## gcvT (glycine cleavage system protein T), Haloferax volcanii

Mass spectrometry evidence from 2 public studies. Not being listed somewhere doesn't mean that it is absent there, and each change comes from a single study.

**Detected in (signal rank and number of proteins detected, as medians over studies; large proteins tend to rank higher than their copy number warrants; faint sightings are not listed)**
* cultured cells [no. 1400 of 2200 (1 study)]

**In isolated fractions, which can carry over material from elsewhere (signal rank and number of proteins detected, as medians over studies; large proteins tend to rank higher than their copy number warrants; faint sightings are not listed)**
* cultured cells, soluble fraction [no. 280 of 2200 (1 study)]
* cultured cells, membranes [no. 490 of 2200 (1 study)]